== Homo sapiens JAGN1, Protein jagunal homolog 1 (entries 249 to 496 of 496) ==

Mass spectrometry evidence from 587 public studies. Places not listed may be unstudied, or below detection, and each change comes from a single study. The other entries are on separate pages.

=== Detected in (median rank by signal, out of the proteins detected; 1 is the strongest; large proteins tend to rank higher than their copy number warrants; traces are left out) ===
  HUVEC: rank 4000 of 8500 (3 studies, 3500 to 4600)
  MV4-11 cells: rank 3500 of 6700 (5 studies, 1300 to 4000)
  SaOS-2 cells: rank 3600 of 7000 (1 study)
  MelJuSo cells: rank 3100 of 5000 (2 studies, 2200 to 4000)
  umbilical vein endothelial cells: rank 3300 of 5900 (3 studies, 2900 to 4200)
  neural progenitor cells: rank 3800 of 7500 (2 studies, 3600 to 3900)
  prostate cancer cells: rank 4000 of 8400 (2 studies, 2700 to 5200)
  bronchial epithelial cells (Homo sapiens with Severe acute respiratory syndrome-related coronavirus): rank 3200 of 5400 (1 study)
  DU145 cells: rank 3400 of 6200 (2 studies, 3000 to 3800)
  Panc-1 cells: rank 3500 of 6600 (5 studies, 3300 to 5200)
  iPSC-derived cardiac cells: rank 3600 of 6800 (1 study)
  bronchial epithelial cells (Homo sapiens with Severe acute respiratory syndrome coronavirus 2): rank 3200 of 5400 (1 study)
  Huh7 cells (Homo sapiens with Severe acute respiratory syndrome coronavirus 2): rank 3800 of 7600 (1 study)
  Calu-3 cells (Homo sapiens with Severe acute respiratory syndrome coronavirus 2): rank 3800 of 7400 (3 studies, 2000 to 5100)
  KURAMOCHI cells: rank 3100 of 5100 (1 study)
  PL-21 cells: rank 3300 of 5700 (1 study)
  lung endothelial cells: rank 4000 of 8500 (1 study)
  colorectal cancer organoids: rank 3500 of 6400 (1 study)
  LS180 cells: rank 4600 of 11000 (1 study)
  U1 cells (Homo sapiens with Human immunodeficiency virus 1): rank 3500 of 6400 (1 study)
  HAP1 cells: rank 3700 of 7100 (7 studies, 2000 to 4300)
  MM6 cells: rank 3400 of 5900 (1 study)
  A549 cells (Homo sapiens with Human adenovirus C serotype 5): rank 3300 of 5600 (1 study)
  astrocytes (Homo sapiens with Severe acute respiratory syndrome coronavirus 2): rank 3300 of 5600 (1 study)
  perirhinal cortex: rank 3100 of 4900 (1 study)
  IGROV1 cells: rank 3200 of 5200 (1 study)
  colon mucosa: rank 3100 of 4900 (1 study)
  MCF7 and T47D cells: rank 3900 of 7400 (1 study)
  pericytes: rank 3600 of 6500 (1 study)
  MUTZ-3 cells: rank 2900 of 4200 (1 study)
  MOLM-13 cells: rank 3400 of 5800 (3 studies, 1400 to 3400)
  interventricular septum: rank 3400 of 5400 (1 study)
  SKOV3-IP1 cells: rank 3600 of 6300 (1 study)
  SIG-M5 cells: rank 3500 of 5800 (1 study)
  ovarian carcinoma: rank 3000 of 4400 (1 study)
  HEK293A cells: rank 3000 of 4400 (1 study)
  HEL92.1.7 cells: rank 3500 of 5800 (1 study)
  ML-2 cells: rank 3500 of 5800 (1 study)
  MDA-MB-468 cells: rank 3800 of 6700 (3 studies, 3600 to 5400)
  Kasumi-1 cells: rank 3600 of 5900 (1 study)
  gastric cancer cell lines: rank 4000 of 7500 (1 study)
  left ventricle: rank 3800 of 6700 (2 studies, 2700 to 4900)
  NCI-H292 cells: rank 3600 of 6000 (1 study)
  gingival fibroblasts (Homo sapiens with Human alphaherpesvirus 1): rank 3400 of 5200 (1 study)
  SKM-1 cells: rank 3600 of 6000 (1 study)
  astrocytes (Homo sapiens with Human immunodeficiency virus 1 with Severe acute respiratory syndrome coronavirus 2): rank 3500 of 5600 (1 study)
  astrocytes: rank 3600 of 5600 (1 study)
  blood neutrophils: rank 3400 of 5000 (1 study)
  U2OS cells: rank 3900 of 6500 (8 studies, middle half 2400 to 4100)
  ES-2 cells: rank 3300 of 4800 (1 study)
  lung tumor: rank 4000 of 6800 (2 studies, 3500 to 4500)
  OCI-AML2 cells: rank 3800 of 6100 (1 study)
  tumor pericytes: rank 3600 of 5600 (1 study)
  ME-1 cells: rank 3700 of 5800 (1 study)
  SD-1 cells: rank 3700 of 5700 (1 study)
  MOLT-4 cells: rank 3800 of 6100 (1 study)
  SK-BR-3 cells: rank 3700 of 5600 (1 study)
  Panc 10.05 cells: rank 3700 of 5500 (1 study)
  LNCaP AI cells: rank 4100 of 6700 (1 study)
  medulloblastoma: rank 4200 of 7200 (1 study)
  PLB-985 cells: rank 3800 of 5900 (1 study)
  MRC-5 cells: rank 3800 of 5900 (1 study)
  U-87 MG cells: rank 4300 of 7400 (3 studies, 1200 to 5000)
  Caco-2 cells: rank 4300 of 7400 (1 study)
  retinal pigment epithelium: rank 4300 of 7100 (1 study)
  Caco-2 cells (Homo sapiens with Severe acute respiratory syndrome coronavirus 2): rank 4300 of 7400 (1 study)
  NCI-H929 cells: rank 4700 of 8500 (1 study)
  iPSC-derived astrocytes (Homo sapiens with JC polyomavirus): rank 4400 of 7600 (1 study)
  H441 cells: rank 4500 of 7700 (2 studies, 4000 to 5000)
  KG-1a cells: rank 3900 of 6000 (1 study)
  transplanted colon organoids: rank 4200 of 6700 (1 study)
  EBC-1 cells: rank 4300 of 7100 (1 study)
  MRC-5 cells (Homo sapiens with Simian adenovirus Y25 with Severe acute respiratory syndrome coronavirus 2): rank 3900 of 5900 (1 study)
  articular chondrocytes: rank 4300 of 7200 (1 study)
  NALM-6 cells: rank 4600 of 8100 (1 study)
  RS4;11 cells: rank 3900 of 5800 (1 study)
  pericytes (Homo sapiens with Human immunodeficiency virus 1 with Severe acute respiratory syndrome coronavirus 2): rank 4200 of 6500 (1 study)
  EOL-1 cells: rank 4100 of 5900 (1 study)
  pericytes (Homo sapiens with Severe acute respiratory syndrome coronavirus 2): rank 4300 of 6500 (1 study)
  UT-7 cells: rank 4100 of 5900 (1 study)
  T-ALL cells: rank 4600 of 7500 (1 study)
  A549-hACE2 cells (Homo sapiens with Severe acute respiratory syndrome coronavirus 2): rank 4400 of 6700 (1 study)
  prefrontal cortex: rank 5000 of 8500 (1 study)
  brain: rank 4300 of 6300 (1 study)
  SNU-423 cells: rank 4400 of 6600 (1 study)
  293T cells: rank 4700 of 7600 (1 study)
  A549-hACE2 cells: rank 4500 of 6700 (1 study)
  293T cells (Homo sapiens with Severe acute respiratory syndrome coronavirus 2): rank 4800 of 7600 (1 study)
  HaCaT cells: rank 5200 of 9000 (2 studies, 4700 to 5700)
  SNU-C5 cells (Homo sapiens with Escherichia coli): rank 5300 of 9100 (1 study)
  T24 cells: rank 4900 of 7700 (2 studies, 3500 to 6200)
  HFFF-TERT fibroblasts (Homo sapiens with Vaccinia virus): rank 4700 of 7200 (1 study)
  1BR3-hTERT cells: rank 4800 of 7400 (1 study)
  OECM-1 cells: rank 4600 of 6700 (1 study)
  SNU-C5 cells: rank 5000 of 8000 (1 study)
  LM2 cells: rank 4800 of 7400 (1 study)
  iPSC-derived neuronal cells: rank 4900 of 7600 (1 study)
  colon organoids: rank 5000 of 7500 (1 study)
  SU.86.86 cells: rank 5100 of 7900 (1 study)
  valve interstitial cells: rank 5000 of 7600 (1 study)
  melanoma: rank 5000 of 7300 (1 study)
  CD34+ hematopoietic stem/progenitor cells: rank 4900 of 7000 (1 study)
  foreskin fibroblasts: rank 5600 of 8800 (1 study)
  KYSE-270 cells: rank 5500 of 8300 (1 study)
  iPSC-derived neural cells: rank 5600 of 8300 (1 study)
  embryoid bodies: rank 5800 of 8900 (1 study)
  HFFF-TERT fibroblasts (Homo sapiens with Human betaherpesvirus 5): rank 5400 of 7800 (1 study)
  kidney tubular epithelial cells: rank 6400 of 9200 (1 study)
  1321N1 cells: rank 7000 of 11000 (1 study)

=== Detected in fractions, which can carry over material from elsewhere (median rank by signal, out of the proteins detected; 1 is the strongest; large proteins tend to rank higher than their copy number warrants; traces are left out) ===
  MDA-MB-231 cells, membranes: rank 360 of 4300 (1 study)
  NB-EBC1 cells, plasma membrane: rank 440 of 5000 (1 study)
  SH-SY5Y cells, plasma membrane: rank 430 of 4600 (1 study)
  NGP cells, plasma membrane: rank 470 of 5500 (1 study)
  induced pluripotent stem cells, mitochondria-enriched membranes: rank 400 of 3300 (1 study)
  NLF cells, plasma membrane: rank 470 of 4300 (1 study)
  lung adenocarcinoma cell lines, membranes: rank 360 of 2200 (1 study)
  ARPE-19 cells, late endosomes: rank 400 of 2400 (1 study)
  neuroblastoma xenograft, plasma membrane: rank 550 of 4300 (1 study)
  SK-N-BE(2)-C cells, plasma membrane: rank 660 of 4900 (1 study)
  THP-1 macrophages, lipid droplets: rank 410 of 1600 (1 study)
  HEK293T cells, mitochondria: rank 560 of 2900 (1 study)
  IMR-5 cells, plasma membrane: rank 700 of 4500 (1 study)
  NBL-S cells, plasma membrane: rank 740 of 4800 (1 study)
  SHEP21N cells, membranes: rank 620 of 3200 (1 study)
  P493-6 cells, membranes: rank 610 of 2700 (1 study)
  Kelly cells, plasma membrane: rank 690 of 3400 (1 study)
  K562 cells, mitochondria: rank 690 of 3100 (1 study)
  HEK293 cells, exported nanoparticle-condensate complexes: rank 680 of 2500 (1 study)
  Caco-2 cells, membranes: rank 700 of 2600 (1 study)
  PNT2 cells, membranes: rank 810 of 3000 (1 study)
  liver, microsomes: rank 1000 of 3800 (1 study)
  SK-N-AS cells, plasma membrane: rank 1100 of 4400 (1 study)
  A549 cells, early endosomes (Homo sapiens with Influenza A virus): rank 1500 of 7400 (1 study)
  IMR-90 cells, insoluble fraction: rank 1600 of 7300 (1 study)
  iPSC-derived cardiac fibroblast matrix, decellularized extracellular matrix: rank 1400 of 5700 (1 study)
  IMR-90 cells, soluble fraction: rank 1600 of 7100 (1 study)
  A549 cells, late endosomes (Homo sapiens with Influenza A virus): rank 1900 of 7200 (1 study)

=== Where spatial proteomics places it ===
  endoplasmic reticulum: U2OS cells, Flp-In 293 cells, MRC-5 cells, HEK293 cells, THP-1 cells, iNeurons, CFBE41o- cells, A549 cells

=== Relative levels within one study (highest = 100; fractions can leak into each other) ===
  HCC1143 cells 100, HCC1419 cells 79, MDA-MB-157 cells 79, HCC38 cells 67, down to SUM149PT cells 51
  hepatocytes 100, hepatic stellate cells 31, Kupffer cells 29, liver sinusoidal endothelial cells 24
  HL-60 cells 100, Mono-Mac-6 cells 46, NB4 cells 44, SET-2 cells 43, down to OCI-AML5 cells 20
  SK-MEL-3 cells 100, RPMI-7951 cells 62, A375 cells 60, SH-4 cells 59, down to SK-MEL-1 cells 38
  Caco-2 cells membranes 100, PNT2 cells membranes 84, SK-BR-3 cells membranes 20
  adipocytes 100, stromal vascular fraction 37, white adipose tissue 28
  SNU-387 cells 100, Hep3B cells 94, PLC/PRF/5 cells 56, SNU-182 cells 52, down to HLE cells 29
  SK-MEL-2 cells 100, K562 cells 75, LPS141 cells 70, BLM cells 56, down to A431 cells 37
  HPAC cells 100, AsPC-1 cells 89, MIA PaCa-2 cells 42, PANC-1 cells 40, down to SW1990 cells 3
  SNU-387 cells 100, Hep3B cells 94, PLC/PRF/5 cells 57, SNU-182 cells 53, down to HLE cells 29
  CaOV3 cells 100, A2780 cells 81, NIH:OVCAR-3 cells 74, OVSAHO cells 61, down to ES-2 cells 34
  MCF10A cells 100, BT-549 cells 61, MDA-MB-231 cells 39
  fractions of MDA-MB-231 cells: motile vesicles 100, large extracellular vesicles 68, blebbisomes 49, small extracellular vesicles 3

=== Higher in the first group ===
  human A549 lung carcinoma cells; cisplatin vs dimethylformamide vehicle: 1.6-fold (n=5)
  human ASC/TERT1 adipose-derived mesenchymal stem cells carrying an empty vector; osteogenic induction for 14 days vs growth medium (day 0), mock control cells: 3.4-fold (n=3)
  human bone marrow-derived mesenchymal stromal cells expanded in culture; adipogenic differentiation (14 days) vs undifferentiated: 2.5-fold (n=5)
  10-week cortical organoids differentiated from human induced pluripotent stem cells vs human induced pluripotent stem cells (UCLiOO017-A-1 line); cortical organoids (BrainPhys medium) vs undifferentiated iPSCs: 2.1-fold (n=3)
  CT5-3hTERT cancer-associated fibroblast spheroids; omipalisib vs DMSO: 2.1-fold (n=3)
  cultured human cells (FamC set); Torin plus ATR inhibitor vs Torin alone: 1.3-fold (n=4)
  cultured human cells; FBL knockdown vs scrambled control, 96 h: 1.4-fold (n=3)
  adipocytes differentiated in culture from stromal vascular fraction cells of human subcutaneous adipose tissue; rosiglitazone vs solvent control: 2.1-fold (n=7)
  embryoid bodies differentiated from human HS980 embryonic stem cells vs human HS980 embryonic stem cells; embryoid body differentiation vs undifferentiated stem cells: 1.4-fold (n=3)
  patient-derived GNS166 glioma stem cells cultured as adherent neural stem cell cultures; 5 µM FRB44 vs untreated: 1.7-fold (n=4)
  patient-derived GNS166 glioma stem cells cultured as adherent neural stem cell cultures; 5 µM FRB56 vs untreated: 1.6-fold (n=4)
  human HEK293 cells; cycloheximide (100 µg/ml, 24 h) vs DMSO: 1.3-fold (n=3)
  human HEK293 cells; CC-885 (1 µM, 24 h) vs DMSO: 1.3-fold (n=3)
  human HEK293T cells; HBO1 overexpression vs empty vector: quantified only in HBO1 overexpression (n=3)
  human HFF-1 foreskin fibroblasts; HCMV infection (72 h) vs mock, in wild-type cells: 1.8-fold (n=4)
  human HFF-1 foreskin fibroblasts; HCMV infection (72 h) vs mock, in ZAP knockout cells: 1.9-fold (n=4)
  human HT-29 colorectal adenocarcinoma cells; 50 µM mitragynine (24 h) vs DMSO vehicle: 2-fold (n=5)
  proliferative early-passage human IMR90 lung fibroblasts; Inflachromene (5 days) vs untreated: 2.1-fold (n=3)
  human hiPSC-derived Ngn2-induced neurons vs human hiPSCs; Ngn2-induced neurons (18 days) vs hiPSCs: 2.4-fold (n=2)
  H9 human embryonic stem cells differentiating into induced neurons by NGN2 induction; day 2 vs day 0 of neuronal differentiation: 1.6-fold (n=2)
  H9 human embryonic stem cells differentiating into induced neurons by NGN2 induction; day 4 vs day 0 of neuronal differentiation: 1.4-fold (n=2)
  H9 human embryonic stem cells differentiating into induced neurons by NGN2 induction; day 6 vs day 0 of neuronal differentiation: 1.6-fold (n=2)
  H9 human embryonic stem cells differentiating into induced neurons by NGN2 induction; day 8 vs day 0 of neuronal differentiation: 1.7-fold (n=2); this study has 2 more such comparisons
  human H9 embryonic stem cell-derived induced neurons at day 20 of differentiation; ATG12 knockout vs wild type: 1.4-fold (n=4)
  human KOLF2.1J iPSCs differentiated into neurons in culture; day 3 of neuronal differentiation vs undifferentiated iPSCs: 1.6-fold (n=5)
  human KOLF2.1J iPSCs differentiated into neurons in culture; day 7 of neuronal differentiation vs undifferentiated iPSCs: 2.7-fold (n=5)
  human KOLF2.1J iPSCs differentiated into neurons in culture; day 10 of neuronal differentiation vs undifferentiated iPSCs: 2.1-fold (n=5)
  human KOLF2.1J iPSCs differentiated into neurons in culture; day 14 of neuronal differentiation vs undifferentiated iPSCs: 1.9-fold (n=5); this study has 2 more such comparisons
  human Ff-I01 iPSCs differentiated into hepatocyte-like cells in 2D culture; day 4 of differentiation vs day 0 iPSCs: 2.6-fold (n=2)
  human Ff-I01 iPSCs differentiated into hepatocyte-like cells in 2D culture; day 7 of differentiation vs day 0 iPSCs: 2.9-fold (n=3)
  human Ff-I01 iPSCs differentiated into hepatocyte-like cells in 2D culture; day 9 of differentiation vs day 0 iPSCs: 2.5-fold (n=3)
  human Ff-I01 iPSCs differentiated into hepatocyte-like cells in 2D culture; day 11 of differentiation vs day 0 iPSCs: 2.6-fold (n=3); this study has 3 more such comparisons
  human jejunal enteroids derived from adult stem cells; apical-out suspension culture vs Matrigel culture, both in differentiation medium for 6 days: 1.7-fold (n=4)
  human LNCaP cells; compound T (48 h) vs DMSO: 1.6-fold (n=3)
  human OMM2.5 uveal melanoma cells expressing Cas9 with a doxycycline-inducible CDS2 sgRNA; doxycycline-induced CDS2 knockout vs DMSO vehicle: 1.5-fold (n=3)
  human PANC-1 pancreatic cancer cells; RMC-7977 (24 h) vs DMSO: 1.5-fold (n=3)
  human PANC-1 pancreatic cancer cells; RMC-7977 (168 h) vs DMSO: 2.5-fold (n=3)
  pancreatic cells differentiated in vitro from human embryonic stem cell line HUES8; day 59 duct-like organoids vs day 13 pancreatic progenitors: 1.7-fold (n=3)
  human PaTu-8902 pancreatic cancer cells; 500 nM brequinar (7 days) vs DMSO: 1.4-fold (n=3)
  human PaTu-8902 pancreatic cancer cells; 5 uM brequinar (7 days) vs DMSO: 1.5-fold (n=3)
  human RPE1 cells arrested in G1 with palbociclib; palbociclib alone (enlarged) vs palbociclib plus Torin1 for 6 days: 1.4-fold (n=3)
  in vitro differentiated human SGBS adipocytes; 10 µM TBBPA vs DMSO (8 days): 1.6-fold (n=4)
  human SH-SY5Y neuroblastoma cells; retinoic acid in 10% FBS for 6 days vs undifferentiated: 4.8-fold (n=3)
  human SH-SY5Y neuroblastoma cells; retinoic acid then retinoic acid plus TPA in 10% FBS for 6 days vs undifferentiated: 4-fold (n=3)
  human SH-SY5Y neuroblastoma cells; retinoic acid in 3% FBS for 6 days vs undifferentiated: 3.9-fold (n=3)
  human SH-SY5Y neuroblastoma cells; differentiation for 10 days vs undifferentiated, wild type: 1.8-fold (n=3)
  human THP-1 cells; Semliki Forest virus infection vs mock: 1.6-fold (n=4)
  PMA-differentiated human THP-1 macrophages vs human THP-1 cells; PMA-differentiated M0 macrophages vs undifferentiated THP-1 monocytes: 2.2-fold (n=3)
  human U251 glioblastoma cells under continuous temozolomide treatment; temozolomide for 6 days vs untreated: 1.9-fold (n=5)

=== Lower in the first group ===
  human A375 melanoma cells; gemcitabine (20 nM, 24 h) vs untreated: 1.6-fold (n=3)
  human BT-549 breast cancer cells vs human MCF-10A breast epithelial cells; BT-549 triple-negative breast cancer cells vs non-tumorigenic MCF-10A cells: 1.6-fold (n=9)
  human CRL-1620 brain cancer cells; Plasmax vs DMEM culture medium: quantified only in DMEM (n=3)
  human CRL-1620 brain cancer cells; Plasmax vs EMEM culture medium: quantified only in EMEM (n=3)
  cultured human cells (FamC set); Torin vs DMSO: 1.4-fold (n=4)
  human induced pluripotent stem cells 201B7 vs human dermal fibroblasts HDF1388 in culture; iPSC 201B7 vs parental dermal fibroblasts: 1.8-fold (n=3)
  liver tissue from patients with hepatocellular carcinoma; hepatocellular carcinoma tumor vs adjacent non-tumor tissue: 1.7-fold (n=124)
  membrane proteins from human lung adenocarcinoma cell lines; CL1-5 cell line vs CL1-0 cell line: 1.8-fold (n=3)
  human MDA-MB-231 breast cancer cells; PLXNB2 siRNA knockdown vs control siRNA, both as clusters: 1.7-fold (n=3)
  human MDA-MB-231 breast cancer cells vs human MCF-10A breast epithelial cells; MDA-MB-231 triple-negative breast cancer cells vs non-tumorigenic MCF-10A cells: 2.6-fold (n=9)
  human MDA-MB-231 triple-negative breast cancer cells; radioresistant vs parental (radiosensitive): 1.5-fold (n=3)
  formalin-fixed paraffin-embedded pancreas tissue from people; acinar cell carcinoma vs normal: quantified only in normal (n=9)
  formalin-fixed paraffin-embedded pancreas tissue from people; pancreatoblastoma vs normal: quantified only in normal (n=9)
  primary human retinal endothelial cells; miR-143 mimic vs scrambled control miRNA: 1.5-fold (n=4)
  human SH-SY5Y neuroblastoma cells; retinoic acid (7 days) vs vehicle: quantified only in vehicle 7 d (n=3)
  human SH-SY5Y neuroblastoma cells; differentiated vs undifferentiated, wild type: 1.6-fold (n=3)
  tissue-engineered human veins; reconditioning with whole blood vs decellularized: 1.4-fold (n=15)

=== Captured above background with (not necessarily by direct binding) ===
  anti-HA pull-downs of ER-enriched post-mitochondrial fractions from human A549 cells; calnexin-HA pull-down vs untagged-cell pull-down, mock-infected: 5.7-fold (n=6)
  StcE E447D mucin pull-downs from human Capan-2 pancreatic cancer cell lysate vs human Capan-2 pancreatic cancer cell lysate; StcE E447D pull-down vs unenriched lysate: 28-fold (n=3)
  neutravidin pull-downs of clicked probe-labeled proteins from human epithelial cancer cells; x-alk-IAA probe with UV vs without UV: quantified only in x-alk-IAA UV (n=4)
  anti-HA pull-downs from human glioblastoma cells; CD47 pull-down vs control vector: 3.5-fold (n=3)
  GFP-Trap pull-downs from human HEK-293 T-REx Flp-In cells; GFP-METTL9 pull-down vs GFP alone: quantified only in GFP-METTL9 (n=3)
  Strep-Tactin pull-downs from human HEK293 cells with doxycycline-induced tagged protein expression; SLC12A6 pull-down vs GFP-SH control pull-down: quantified only in SLC12A6 bait (n=2)
  anti-Drp1 nanotrap and GFP-Trap pull-downs from soluble lysates of human HEK293 cells; Drp1 nanotrap D7 pull-down vs GFP-Trap control: 2-fold (n=3)
  probe-labelled, click-enriched proteins from human HEK293T cells overexpressing ZDHHC20; ZDHHC20(Y181G) vs wild-type ZDHHC20, both labelled with 18-Bz probe: 3.4-fold (n=4)
  probe-labelled, click-enriched proteins from human HEK293T cells overexpressing ZDHHC7; ZDHHC7(L57G) vs wild-type ZDHHC7, both labelled with 20-Bz probe: quantified only in L57G mutant (n=4)
  Af1521 macrodomain pull-downs from human HEK293T cells expressing YFP-PARP14 vs empty control-bead pull-downs from human HEK293T cells expressing YFP-PARP14; Af1521 beads vs empty beads, with wild-type PARP14 expressed: 2.8-fold (n=5, technical repeats)
  Af1521 macrodomain pull-downs from human HEK293T cells expressing YFP-PARP14 vs empty control-bead pull-downs from human HEK293T cells expressing YFP-PARP14; Af1521 beads vs empty beads, with macrodomain 1 mutant PARP14 expressed: 3-fold (n=5, technical repeats)
  human HEK293T cells expressing EMC3-mScarlet epitope-tag constructs; ER-tag anti-HA IP vs control-tag IP: 42-fold (n=3)
  streptavidin pull-downs from ER membrane fractions of human HEK293T cells treated with oleic acid; TurboID-TMEM120A vs TurboID-NES: 11-fold (n=3)
  streptavidin pull-downs of biotinylated proteins from human HEK293 T-REx cells expressing miniTurboID-V5; PRICKLE2 miniTurboID vs miniTurboID alone: 4-fold (n=5)
  streptavidin pull-downs of biotinylated proteins from human HEK293 T-REx cells expressing miniTurboID-V5; PRICKLE3 miniTurboID vs miniTurboID alone: 3.9-fold (n=5)
  anti-GFP pull-downs from human MCF-7 cells overexpressing GFP-tagged proteins vs anti-GFP pull-downs from human MCF-7 cells overexpressing GFP; GFP-TSPN6 pull-down vs GFP alone: quantified only in GFP-TSPN6 (n=4)
  human Group 3 medulloblastoma cells; NDP52 IP vs control IP, both irradiated: 2.2-fold (n=3)
  streptavidin pull-downs from patient-derived glioblastoma culture U3017MG; surface-biotinylated capture vs control capture, hypoxia: quantified only in Surface hypoxia (n=3)
  GFP-Trap pull-downs from human PC3 prostate cancer cells sorted by surface PODXL; high-surface GFP-PODXL pull-down vs GFP alone: 2.7-fold (n=3)
  biotin-azide Neutravidin pull-downs of photo-crosslinked probe-labelled proteins from human SJSA-1 cells; OP-1 probe (10 µM) vs null probe (20 µM): quantified only in OP-1 probe (n=4)
  biotin-azide Neutravidin pull-downs of photo-crosslinked probe-labelled proteins from human SJSA-1 cells; PP-2 probe (5 µM) vs null probe (20 µM): quantified only in PP-2 probe (n=4)

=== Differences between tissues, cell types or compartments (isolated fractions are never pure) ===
  Homo sapiens; primary adipocytes vs stromal vascular fraction: 2.3-fold higher (n=7)
  extracellular vesicles isolated by density gradient from postmortem brain tissue of individuals with Alzheimer's disease; density fraction 7 (mitochondria-enriched EVs) vs fraction 4 (endo-lysosomal-enriched EVs): 2-fold higher (n=8)
  Homo sapiens CD4+ T cells; membrane/organelle fraction vs cytosol, resting cells: 7.9-fold higher (n=3)
  Homo sapiens; hepatic stellate cells vs hepatocytes: 3.1-fold lower (n=3)
  Homo sapiens; KURAMOCHI vs NIHOVCAR3 cells: 1.6-fold lower (n=6)
  Homo sapiens; KURAMOCHI vs CAOV3 cells: 2.2-fold lower (n=6)
  Homo sapiens; liver sinusoidal endothelial cells vs hepatocytes: 3.9-fold lower (n=3)
  extracellular vesicles from human MDA-MB-231 breast cancer cells; MoVes vs small EVs: 40-fold higher (n=3)
  human neural stem cells; nucleus vs cytosol: 1.9-fold higher (n=4)

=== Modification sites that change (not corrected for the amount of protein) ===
  S15 phosphorylation (Q8N5M9): human PANC-1 pancreatic carcinoma cells; vvDD-IL2 vaccinia virus infection vs mock: 1.4-fold higher (n=4)